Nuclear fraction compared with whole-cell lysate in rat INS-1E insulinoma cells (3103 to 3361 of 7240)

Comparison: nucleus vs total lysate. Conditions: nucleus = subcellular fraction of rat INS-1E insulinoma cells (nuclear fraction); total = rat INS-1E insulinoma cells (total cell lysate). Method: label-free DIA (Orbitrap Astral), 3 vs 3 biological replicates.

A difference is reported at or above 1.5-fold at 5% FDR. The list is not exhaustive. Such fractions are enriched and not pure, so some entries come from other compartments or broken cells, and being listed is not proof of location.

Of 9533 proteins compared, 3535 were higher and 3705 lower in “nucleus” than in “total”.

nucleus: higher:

| gene name | accession | name | fold | q |
| --- | --- | --- | --- | --- |
| Zfp711 | D3ZHB2 | Zinc finger protein 711 | 4.5x | 0.0002 |
| Zfp182 | M0RBY6 | Zinc finger protein 182 | 4.5x | 5e-05 |
| Ccdc77 | A0A8I6GCW0 | Coiled-coil domain containing 77 | 4.5x | 0.0001 |
| Dmd | P11530 | Dystrophin | 4.5x | 9e-06 |
| Ndufc2 | A6I691 | NADH dehydrogenase [ubiquinone] 1 subunit C2 | 4.5x | 2e-06 |
| Ints13 | D4A6N9 | Integrator complex subunit 13 | 4.5x | 7e-07 |
| Cadm1 | Q6AYP5 | Cell adhesion molecule 1 | 4.5x | 0.0001 |
| Eps15l1 | D3ZJR1 | Epidermal growth factor receptor substrate 15-like 1 | 4.5x | 3e-07 |
| Cacna2d3 | Q8CFG5 | Voltage-dependent calcium channel subunit alpha-2/delta-3 | 4.5x | 4e-06 |
| Csnk1g1 | A0A0G2K7C4 | non-specific serine/threonine protein kinase | 4.5x | 4e-07 |
| Ndufb10 | D4A0T0 | NADH dehydrogenase [ubiquinone] 1 beta subcomplex subunit 10 | 4.5x | 4e-07 |
| Zfp418l1 | A0ABK0LWP6 | Zinc finger protein 418 like 1 | 4.5x | 0.002 |
| Nectin1 | F1LNP8 | Nectin-1 | 4.5x | 0.0002 |
| C2cd3 | A0A8I5ZV23 | C2 domain-containing protein 3 | 4.5x | 2e-06 |
| Acta1 | P68136 | Actin, alpha skeletal muscle | 4.5x | 0.001 |
| Tmem186 | Q4KLZ1 | Transmembrane protein 186 | 4.5x | 9e-07 |
| Ehmt1 | A0A8I6AB09 | Euchromatic histone lysine methyltransferase 1 | 4.5x | 7e-07 |
| Metrnl | Q5RJL6 | Meteorin-like protein | 4.5x | 0.0001 |
| Cd55 | A0ABK0L5L2 | CD55 molecule (Cromer blood group) | 4.5x | 0.0001 |
| Smarce1 | Q56A18 | SWI/SNF-related matrix-associated actin-dependent regulator of chromatin subfamily E member 1 | 4.5x | 8e-07 |
| Hdx | A0ABK0LKA8 | Highly divergent homeobox | 4.5x | 1e-05 |
| Fmod | P50609 | Fibromodulin | 4.5x | 2e-05 |
| Phf21b | A0ABK0LLJ6 | PHD finger protein 21B | 4.5x | 2e-05 |
| Aurkb | O55099 | Aurora kinase B | 4.5x | 5e-07 |
| Nova1 | A0A0G2JVE8 | NOVA alternative splicing regulator 1 | 4.5x | 0.0001 |
| Bicdl2 | B1WBT3 | BICD family-like cargo adapter 2 | 4.5x | 5e-05 |
| Casz1 | A0A8I5ZR86 | Castor zinc finger 1 | 4.5x | 4e-06 |
| Zfp239l1 | F1M5G7 | Zinc finger protein 239 like 1 | 4.5x | 9e-05 |
| Ik | Q66HG8 | Protein Red | 4.5x | 2e-07 |
| Leng8 | A0A0G2K0W4 | Leukocyte receptor cluster member 8 | 4.5x | 3e-06 |
| Tpcn1 | Q9WTN5 | Two pore calcium channel protein 1 | 4.4x | 2e-06 |
| Rprd1a | D4AAU4 | Regulation of nuclear pre-mRNA domain-containing protein 1A | 4.4x | 6e-06 |
| Zkscan8 | D4A3X9 | Zinc finger with KRAB and SCAN domains 8 | 4.4x | 2e-06 |
| Lamtor3 | Q5U204 | Ragulator complex protein LAMTOR3 | 4.4x | 3e-06 |
| Emg1 | D3ZDS4 | 18S rRNA (pseudouridine(1248)-N1)-methyltransferase | 4.4x | 2e-07 |
| Maff | A0A8I6AW56 | MAF bZIP transcription factor F | 4.4x | 1e-05 |
| Mus81 | Q4KM32 | Structure-specific endonuclease subunit MUS81 | 4.4x | 6e-06 |
| Zkscan4 | D3ZCK0 | Zinc finger protein 307 | 4.4x | 2e-05 |
| Nhs | A0A0G2JXJ0 | NHS actin remodeling regulator | 4.4x | 0.0003 |
| Hnrnpa1 | A0ABK0LIK6 | Heterogeneous nuclear ribonucleoprotein A1 | 4.4x | 2e-06 |
| Dennd2a | A0ABK0LYI0 | DENN domain containing 2A | 4.4x | 1e-05 |
| Tmem256 | F1LYI7 | Transmembrane protein 256 | 4.4x | 2e-05 |
| Ccdc187 | A0A8I6A4B3 | Coiled-coil domain containing 187 | 4.4x | 4e-06 |
| Adarb1 | A0A0G2JUX0 | Adenosine deaminase, RNA-specific, B1 | 4.4x | 3e-07 |
| Cep350 | A0ABK0LQ76 | Centrosomal protein 350 | 4.4x | 2e-06 |
| Brwd3 | A0A8I5ZZE0 | Bromodomain and WD repeat domain containing 3 | 4.4x | 3e-06 |
| Cwc25 | G3V6I3 | CWC25 spliceosome-associated protein homolog | 4.4x | 5e-07 |
| Slc25a13 | F1LZW6 | Electrogenic aspartate/glutamate antiporter SLC25A13, mitochondrial | 4.4x | 3e-06 |
| Nicol1 | A0ABK0L9J5 | NELL2-interacting cell ontogeny regulator 1 | 4.4x | 7e-05 |
| ENSRNOG00000069417 | A0A8I5ZR40 | Importin subunit alpha | 4.4x | 2e-06 |
| Shkbp1 | P0C5J9 | SH3KBP1-binding protein 1 | 4.4x | 2e-05 |
| Zscan25 | D4A6L5 | Zinc finger and SCAN domain containing 25 | 4.4x | 2e-05 |
| Ap2m1 | P84092 | AP-2 complex subunit mu | 4.4x | 7e-05 |
| Tmem138 | A0ABK0L4V2 | Transmembrane protein 138 | 4.4x | 2e-06 |
| Sntb2 | D3ZMX6 | Beta-2-syntrophin | 4.4x | 2e-07 |
| Sde2 | Q5BJN8 | UBL fusion protein SDE2 | 4.4x | 8e-05 |
| Mageb10 | A0A0G2K397 | MAGE family member B10 | 4.4x | 8e-07 |
| Kdm2b | A0A8I6A9S6 | Lysine-specific demethylase 2B | 4.4x | 2e-06 |
| Lhx4 | F1LZ08 | LIM homeobox 4 | 4.4x | 0.003 |
| ENSRNOG00000065440 | A0A8I6ARM2 | Uncharacterized protein | 4.4x | 0.0002 |
| Csnk1g2 | Q62762 | Casein kinase I isoform gamma-2 | 4.4x | 3e-06 |
| Klhl28 | D4AC05 | Kelch-like family member 28 | 4.4x | 0.003 |
| Rrp15 | Q5M947 | RRP15-like protein | 4.4x | 6e-06 |
| Pax5 | A0ABK0LPW6 | Paired box 5 | 4.3x | 0.0004 |
| Cep170b | D4A1G8 | Centrosomal protein 170B | 4.3x | 2e-06 |
| Zbtb34 | A0A8I6ABP6 | Zinc finger and BTB domain containing 34 | 4.3x | 6e-05 |
| Xab2 | Q99PK0 | Pre-mRNA-splicing factor SYF1 | 4.3x | 8e-07 |
| Fam83f | D3ZAT7 | Family with sequence similarity 83, member F | 4.3x | 2e-05 |
| Crebrf | A0A0G2K5W4 | CREB3 regulatory factor | 4.3x | 0.0002 |
| Ttc7b | A0A0G2JXJ6 | Tetratricopeptide repeat domain 7B | 4.3x | 5e-07 |
| Rapgef4 | A0A8I6A857 | Rap guanine nucleotide exchange factor 4 | 4.3x | 7e-07 |
| Dennd1a | F1M241 | DENN domain containing 1A | 4.3x | 7e-07 |
| Ccnl2 | Q5I0H5 | Cyclin-L2 | 4.3x | 1e-05 |
| Rfx2 | A0A0G2K7V5 | DNA-binding protein RFX2 | 4.3x | 7e-06 |
| Rnf11 | A0A8I6AJA6 | RING finger protein 11 | 4.3x | 0.0001 |
| Ccdc137 | M0RAS3 | Coiled-coil domain containing 137 | 4.3x | 6e-07 |
| Rbm3 | G3V6P6 | RNA-binding protein 3 | 4.3x | 9e-06 |
| Pi4ka | O08662 | Phosphatidylinositol 4-kinase alpha | 4.3x | 1e-06 |
| Plekha5 | A0ABK0M670 | Pleckstrin homology domain containing A5 | 4.3x | 8e-07 |
| Rbm7 | A0A8I6ACC7 | RNA binding motif protein 7 | 4.3x | 6e-07 |
| Ndufa6 | D4A3V2 | NADH dehydrogenase [ubiquinone] 1 alpha subcomplex subunit 6 | 4.3x | 2e-06 |
| Grtp1 | D4A2E4 | ADP-ribosylhydrolase like 1 | 4.3x | 3e-06 |
| Cenpe | D3ZV60 | Centromere-associated protein E | 4.3x | 1e-06 |
| Cfap97 | Q66H34 | Cilia- and flagella-associated protein 97 | 4.3x | 0.0003 |
| Shank3 | Q9JLU4 | SH3 and multiple ankyrin repeat domains protein 3 | 4.3x | 4e-06 |
| Hdgfl3 | A0A8I6A3M9 | HDGF like 3 | 4.3x | 9e-06 |
| Epha8 | F1LMX3 | Ephrin type-A receptor 8 | 4.3x | 2e-05 |
| Tbx15 | D3ZJ07 | T-box transcription factor 15 | 4.3x | 0.001 |
| Clu | P05371 | Clusterin | 4.3x | 3e-06 |
| Tigd2 | F1LVC4 | Tigger transposable element derived 2 | 4.3x | 1e-06 |
| Cox6c2 | P11951 | Cytochrome c oxidase subunit 6C-2 | 4.3x | 6e-07 |
| Phf13 | A0A8I5ZN36 | PHD finger protein 13 | 4.3x | 1e-05 |
| Kif19 | D4A976 | Kinesin-like protein | 4.3x | 0.0005 |
| Neurl4 | A0A8I6A9C7 | Neuralized-like protein 4 | 4.3x | 8e-07 |
| Aebp2 | A0A8I5ZWB4 | AE binding protein 2 | 4.3x | 5e-06 |
| Zfx | A0A096MJI1 | Zinc finger protein X-linked | 4.3x | 8e-06 |
| Dtnb | A0A8I6AK26 | Dystrobrevin | 4.3x | 1e-06 |
| Herc2 | A0A0G2JUC9 | E3 ubiquitin-protein ligase HERC2 | 4.3x | 1e-06 |
| Nsmce1 | Q499U6 | Non-structural maintenance of chromosomes element 1 homolog | 4.3x | 3e-06 |
| Naa40 | D3ZZQ5 | N-alpha-acetyltransferase 40 | 4.3x | 1e-06 |
| Exosc7 | A0A8I5ZNY7 | Ribosomal RNA-processing protein 42 | 4.3x | 2e-06 |
| Mllt3 | A0A8I5ZRB6 | MLLT3, super elongation complex subunit | 4.3x | 1e-06 |
| Aqr | A6HP79 | RNA helicase aquarius | 4.2x | 1e-06 |
| Ilf2 | B2RZC6 | Interleukin enhancer-binding factor 2 | 4.2x | 8e-07 |
| Znf652 | A1L1J6 | Zinc finger protein 652 | 4.2x | 1e-06 |
| Bop1 | Q562C2 | Ribosome biogenesis protein BOP1 | 4.2x | 5e-07 |
| Rp9 | A0A8I6A7C2 | RP9, pre-mRNA splicing factor | 4.2x | 1e-06 |
| 2610008E11Rikl | D3ZKP7 | RIKEN cDNA 2610008E11 gene like | 4.2x | 1e-05 |
| Zdhhc14 | Q2TGJ5 | Palmitoyltransferase | 4.2x | 5e-06 |
| Wdr75 | A0A0G2K9A7 | WD repeat-containing protein 75 | 4.2x | 6e-06 |
| Exosc9 | Q4QR75 | Exosome complex component RRP45 | 4.2x | 2e-05 |
| Tctn1 | A0ABK0M228 | Tectonic family member 1 | 4.2x | 4e-06 |
| Snrpa | Q5U214 | U1 small nuclear ribonucleoprotein A | 4.2x | 1e-06 |
| Ppih | A0A8I6A6F0 | Peptidyl-prolyl cis-trans isomerase | 4.2x | 6e-06 |
| Snrpb | P17136 | Small nuclear ribonucleoprotein-associated protein B | 4.2x | 4e-06 |
| Zdhhc5 | Q2THW7 | Palmitoyltransferase ZDHHC5 | 4.2x | 3e-06 |
| Sumo1 | Q5I0H3 | Small ubiquitin-related modifier 1 | 4.2x | 0.002 |
| Akap9 | A0A0G2K548 | A-kinase anchoring protein 9 | 4.2x | 1e-06 |
| Vangl1 | A0A8I6AF48 | Vang-like protein | 4.2x | 2e-06 |
| Nosip | D3ZH12 | Nitric oxide synthase-interacting protein | 4.2x | 2e-06 |
| Nol7 | D3ZAQ6 | Nucleolar protein 7 | 4.2x | 4e-07 |
| Golga4 | A0ABK0LNQ2 | Golgin A4 | 4.2x | 2e-06 |
| Tead3 | F7EPU7 | Transcriptional enhancer factor TEF-5 | 4.2x | 4e-06 |
| Ndufb9 | B2RYW3 | NADH dehydrogenase [ubiquinone] 1 beta subcomplex subunit 9 | 4.2x | 7e-06 |
| Rpf1 | F1MA20 | Ribosome production factor 1 | 4.2x | 5e-06 |
| Gtf3c6 | B0K037 | General transcription factor 3C subunit 6 | 4.2x | 8e-07 |
| Gli4 | A0A0G2K898 | GLI family zinc finger 4 | 4.2x | 2e-05 |
| Neurod1 | Q64289 | Neurogenic differentiation factor 1 | 4.2x | 2e-05 |
| Taf2 | F1LNY6 | Transcription initiation factor TFIID subunit 2 | 4.2x | 6e-07 |
| Map7 | A0A8I6AJJ5 | Microtubule-associated protein 7 | 4.2x | 9e-07 |

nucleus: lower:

| symbol | accession | protein | fold | q |
| --- | --- | --- | --- | --- |
| Plekha1 | A0ABK0M4A9 | Pleckstrin homology domain containing A1 | 4x | 1e-05 |
| Eif3j | A0JPM9 | Eukaryotic translation initiation factor 3 subunit J | 4x | 3e-06 |
| Gm2a | A0A0G2K1K3 | Ganglioside GM2 activator | 4x | 0.0003 |
| Stxbp2 | A0A8I5ZT02 | Syntaxin binding protein 2 | 4x | 1e-05 |
| Sar1b | Q5HZY2 | Small COPII coat GTPase SAR1B | 4x | 0.02 |
| Atg4c | F1M3M0 | Cysteine protease | 4x | 1e-05 |
| Capn7 | Q499T5 | Calpain-7 | 4x | 5e-05 |
| Hgs | A0A140TAH1 | Hepatocyte growth factor-regulated tyrosine kinase substrate | 4x | 1e-06 |
| Kif3a | A0A8I6AP89 | Kinesin-like protein | 4x | 1e-06 |
| Calml4 | F7F9Q8 | Calmodulin-like protein 4 | 4x | 0.0007 |
| Wasf1 | Q5BJU7 | Actin-binding protein WASF1 | 4x | 6e-07 |
| Pus10 | A0A0G2K0U8 | tRNA pseudouridine(55) synthase | 4x | 3e-07 |
| Arhgap5 | A0A0G2K7N9 | Rho GTPase-activating protein 5 | 4x | 7e-05 |
| Inpp4a | Q62784 | Inositol polyphosphate-4-phosphatase type I A | 4x | 7e-05 |
| Map7d2 | A0A8I5ZJE8 | MAP7 domain containing 2 | 4x | 1e-05 |
| Ak3 | Q6P2A5 | GTP:AMP phosphotransferase AK3, mitochondrial | 4x | 4e-07 |
| Reep1 | A0A8I6AG42 | Receptor expression-enhancing protein | 4x | 6e-05 |
| Smap2 | A0A8J8XM71 | Small ArfGAP2 | 4x | 0.0005 |
| Cbl | A0A8I6G3R2 | E3 ubiquitin-protein ligase CBL | 4x | 5e-05 |
| Manbal | A0A8I5ZL12 | Mannosidase beta like | 4x | 2e-06 |
| Ro60 | A0ABK0LK12 | Ro60, Y RNA binding protein | 4x | 8e-07 |
| Hdhd3 | A6J7V3 | Haloacid dehalogenase-like hydrolase domain-containing protein 3 | 4x | 1e-05 |
| Prmt9 | A0A8I6AMT6 | Protein arginine methyltransferase 9 | 4x | 9e-05 |
| Tab2 | Q5U303 | TGF-beta-activated kinase 1 and MAP3K7-binding protein 2 | 4x | 2e-05 |
| Ciao2a | A6J5H6 | Cytosolic iron-sulfur assembly component 2A | 4x | 4e-05 |
| Tbc1d10b | A0ABK0LJS9 | TBC1 domain family, member 10b | 4x | 2e-06 |
| Rab3gap2 | D4ABP4 | RAB3 GTPase activating non-catalytic protein subunit 2 | 4x | 8e-07 |
| Rcc2 | F1LVV4 | Protein RCC2 | 4x | 1e-06 |
| Zyx | A0A8I6GKY5 | Zyxin | 4x | 3e-05 |
| Rufy1 | F1LR42 | RUN and FYVE domain-containing protein 1 | 4x | 2e-06 |
| Spc25 | Q5M856 | Kinetochore protein Spc25 | 4x | 4e-06 |
| Ralgapa2 | P86411 | Ral GTPase-activating protein subunit alpha-2 | 4x | 3e-07 |
| Tspan6 | F7ESS4 | Tetraspanin | 4x | 4e-06 |
| Als2 | P0C5Y8 | Alsin | 4x | 7e-05 |
| Exoc6b | A0A0G2JYR1 | Exocyst complex component | 4x | 5e-06 |
| Exoc2 | A0A0G2K416 | Exocyst complex component 2 | 4x | 1e-06 |
| Tsen2 | Q5M954 | tRNA-splicing endonuclease subunit Sen2 | 4x | 1e-05 |
| Bola1 | Q06C60 | BolA-like protein 1 | 4x | 4e-05 |
| Raf1 | P11345 | RAF proto-oncogene serine/threonine-protein kinase | 3.9x | 2e-05 |
| Skic3 | D3ZL50 | SKI3 subunit of superkiller complex | 3.9x | 2e-06 |
| Washc1 | B2RYF7 | WASH complex subunit 1 | 3.9x | 8e-07 |
| Zzef1 | D3ZG78 | Zinc finger ZZ-type and EF-hand domain containing 1 | 3.9x | 1e-06 |
| Ppp4r2 | D4A8H5 | Protein phosphatase 4, regulatory subunit 2 | 3.9x | 9e-07 |
| Fbxw5 | Q4KLI9 | F-box/WD repeat-containing protein 5 | 3.9x | 0.001 |
| Emc6 | A0ABK0LF02 | ER membrane protein complex subunit 6 | 3.9x | 9e-06 |
| Fh | P14408 | Fumarate hydratase, mitochondrial | 3.9x | 8e-07 |
| Mtmr3 | Q5PQT2 | Phosphatidylinositol-3,5-bisphosphate 3-phosphatase MTMR3 | 3.9x | 3e-06 |
| Ecd | D3ZA55 | Ecdysoneless cell cycle regulator | 3.9x | 1e-05 |
| Gcn1 | F1LRI5 | Stalled ribosome sensor GCN1 | 3.9x | 9e-07 |
| Amacr | P70473 | Alpha-methylacyl-CoA racemase | 3.9x | 9e-05 |
| Mtmr6 | A0A0G2JXT6 | Phosphatidylinositol-3,5-bisphosphate 3-phosphatase MTMR6 | 3.9x | 0.0002 |
| Exoc4 | M0RBF8 | Exocyst complex component Sec8 | 3.9x | 2e-06 |
| Tab3 | F1M1D2 | TGF-beta activated kinase 1 (MAP3K7) binding protein 3 | 3.9x | 0.001 |
| Map3k5 | D3ZZH6 | mitogen-activated protein kinase kinase kinase | 3.9x | 6e-06 |
| Ppa2 | D4A830 | inorganic diphosphatase | 3.9x | 6e-06 |
| Ebag9 | Q5PQP2 | Receptor-binding cancer antigen expressed on SiSo cells | 3.9x | 0.0004 |
| Ubl5 | A0ABK0LJN3 | Ubiquitin-like protein 5 | 3.9x | 1e-06 |
| Tulp3 | F1M656 | Tubby-like protein | 3.9x | 0.0006 |
| Snx17 | Q6AYS6 | Sorting nexin-17 | 3.9x | 0.0002 |
| Nek9 | A0A8I6AQL7 | Serine/threonine-protein kinase Nek9 | 3.9x | 7e-07 |
| Snapin | P60192 | SNARE-associated protein Snapin | 3.9x | 4e-06 |
| Zwilch | D3ZG58 | Protein zwilch | 3.9x | 8e-06 |
| Man2c1 | F1LPQ3 | Alpha-mannosidase 2C1 | 3.9x | 0.003 |
| Bphl | F7FBS0 | Biphenyl hydrolase like | 3.9x | 5e-07 |
| Fgd1 | A0A8I5ZMG2 | FYVE, RhoGEF and PH domain-containing protein 1 | 3.9x | 1e-05 |
| Macrod1 | A0A8I6AN55 | Mono-ADP ribosylhydrolase 1 | 3.9x | 1e-06 |
| Dph2 | Q568Y2 | 2-(3-amino-3-carboxypropyl)histidine synthase subunit 2 | 3.9x | 0.006 |
| Iqce | A0ABK0M2F5 | IQ motif containing E | 3.9x | 7e-06 |
| Ptk2 | A0A8I6A8P2 | Focal adhesion kinase 1 | 3.8x | 6e-06 |
| Selenom | A0A0G2JZZ4 | Selenoprotein M | 3.8x | 0.0004 |
| Ttc1 | Q66H09 | Tetratricopeptide repeat protein 1 | 3.8x | 0.003 |
| Hint3 | Q8K3P7 | Adenosine 5'-monophosphoramidase HINT3 | 3.8x | 6e-05 |
| Chmp7 | D4A7H9 | Charged multivesicular body protein 7 | 3.8x | 0.002 |
| Tpd52l1 | A0A8I6G8U7 | TPD52 like 1 | 3.8x | 0.0005 |
| Mapk7 | M0R4C3 | Mitogen-activated protein kinase | 3.8x | 7e-06 |
| Anks3 | Q5M9H0 | Ankyrin repeat and SAM domain-containing protein 3 | 3.8x | 1e-05 |
| Gcc1 | D3ZPA1 | GRIP and coiled-coil domain-containing protein 1 | 3.8x | 7e-06 |
| Pafah2 | P83006 | Platelet-activating factor acetylhydrolase 2, cytoplasmic | 3.8x | 2e-06 |
| Tbc1d7 | A0ABK0M1L8 | TBC1 domain family member 7 | 3.8x | 6e-05 |
| Reep2 | A0A0G2K1L5 | Receptor expression-enhancing protein | 3.8x | 0.0008 |
| Ap3s1 | A0A8I6A1F2 | Adaptor related protein complex 3 subunit sigma 1 | 3.8x | 1e-05 |
| Dip2a | F1LZ43 | Disco-interacting protein 2 homolog A | 3.8x | 1e-06 |
| Prps2 | P09330 | Ribose-phosphate pyrophosphokinase 2 | 3.8x | 6e-07 |
| Gpn1 | B1WBZ7 | GPN-loop GTPase | 3.8x | 5e-05 |
| Ivns1abp | A0A0G2QC03 | Influenza virus NS1A binding protein | 3.8x | 1e-05 |
| Txlng | A0A0G2QC39 | Taxilin gamma | 3.8x | 1e-05 |
| Josd2 | A0A8I6GJF0 | Josephin-1 | 3.8x | 0.0002 |
| Rtkn | Q6V7V2 | Rhotekin | 3.8x | 3e-06 |
| Scamp1 | P56603 | Secretory carrier-associated membrane protein 1 | 3.8x | 8e-06 |
| Camsap1 | D3Z8E6 | Calmodulin-regulated spectrin-associated protein 1 | 3.8x | 6e-07 |
| Strada | A0A8I6GKR2 | STE20-related kinase adapter protein alpha | 3.8x | 7e-05 |
| Gipc2 | Q498D9 | PDZ domain-containing protein GIPC2 | 3.8x | 0.0002 |
| Pdcd2l | D3ZSC2 | Programmed cell death 2-like | 3.8x | 0.0001 |
| Ralgps2 | A0A0G2JTI5 | Ral GEF with PH domain and SH3 binding motif 2 | 3.8x | 2e-05 |
| Ttpal | D3ZGM8 | Alpha tocopherol transfer protein like | 3.8x | 4e-05 |
| Anapc11 | D3ZXH8 | Anaphase-promoting complex subunit 11 | 3.8x | 0.0002 |
| Ap3m1 | A0A8I6AGN0 | Adaptor related protein complex 3 subunit mu 1 | 3.8x | 2e-05 |
| Atxn7l3b | A0ABK0L834 | Ataxin 7-like 3B | 3.8x | 1e-06 |
| Polr1d | A0A8I6AK96 | DNA-directed RNA polymerases I and III subunit RPAC2 | 3.8x | 2e-05 |
| Sesn1 | A0A0G2K4P1 | Sestrin 1 | 3.8x | 0.001 |
| Pttg1ip | Q6P767 | Pituitary tumor-transforming gene 1 protein-interacting protein | 3.8x | 6e-06 |
| Dstn | Q7M0E3 | Destrin | 3.7x | 2e-06 |
| Ehbp1 | A0A8I6AC10 | EH domain binding protein 1 | 3.7x | 7e-06 |
| Sowahc | A0A8I5ZZT6 | Sosondowah ankyrin repeat domain family member C | 3.7x | 2e-05 |
| Fam107b | A0A8I5Y0Q3 | Family with sequence similarity 107, member B | 3.7x | 0.0004 |
| Txlna | B2GV14 | Taxilin alpha | 3.7x | 8e-07 |
| Atxn7l1 | F1M9V0 | Ataxin 7-like 1 | 3.7x | 0.02 |
| Srp9 | D4A511 | Signal recognition particle 9 kDa protein | 3.7x | 5e-07 |
| Asb3 | A0A0G2KA67 | Ankyrin repeat and SOCS box-containing 3 | 3.7x | 0.0002 |
| Foxj3 | A0A8I6AQ64 | Forkhead box J3 | 3.7x | 7e-06 |
| Pus7l | A0ABK0LC41 | Pseudouridine synthase 7 like | 3.7x | 0.002 |
| Ncaph | A0A8I5ZVL6 | Condensin complex subunit 2 | 3.7x | 2e-06 |
| Riok1 | A0A0G2K5L3 | Serine/threonine-protein kinase RIO1 | 3.7x | 4e-05 |
| Cog2 | D3ZT01 | Conserved oligomeric Golgi complex subunit 2 | 3.7x | 2e-06 |
| Atg2a | A0A8I6A310 | Autophagy related 2A | 3.7x | 5e-06 |
| Ubl7 | A0A8I5ZWS3 | Ubiquitin-like 7 | 3.7x | 0.001 |
| Fbxo4 | D3ZIH4 | F-box only protein 4 | 3.7x | 0.002 |
| Nkiras1 | A0A8I6APQ3 | NFKB inhibitor interacting Ras-like 1 | 3.7x | 0.0002 |
| Sdhb | P21913 | Succinate dehydrogenase [ubiquinone] iron-sulfur subunit, mitochondrial | 3.7x | 3e-06 |
| Dop1b | A0A0G2JXD9 | DOP1 leucine zipper like protein B | 3.7x | 9e-06 |
| Ccz1 | A0A140UHX9 | CCZ1 homolog, vacuolar protein trafficking and biogenesis associated | 3.7x | 4e-06 |
| Wdr53 | D4ADI9 | WD repeat domain 53 | 3.7x | 3e-05 |
| Chfr | A0A8J8XDG1 | E3 ubiquitin-protein ligase CHFR | 3.7x | 7e-05 |
| Aspscr1 | A0A8I5ZMJ8 | ASPSCR1 tether for SLC2A4, UBX domain containing | 3.7x | 0.0001 |
| Ywhab | P35213 | 14-3-3 protein beta/alpha | 3.7x | 6e-06 |
| Phka1 | A0A096MJF7 | Phosphorylase b kinase regulatory subunit | 3.7x | 0.0001 |
| Coq4 | Q4FZU1 | Ubiquinone biosynthesis protein COQ4 homolog, mitochondrial | 3.6x | 2e-05 |
| Carmil2 | A0A8I6AF10 | Capping protein regulator and myosin 1 linker 2 | 3.6x | 1e-05 |
| Tsen15 | A0A0G2K1V3 | tRNA-splicing endonuclease subunit SEN15 | 3.6x | 0.0006 |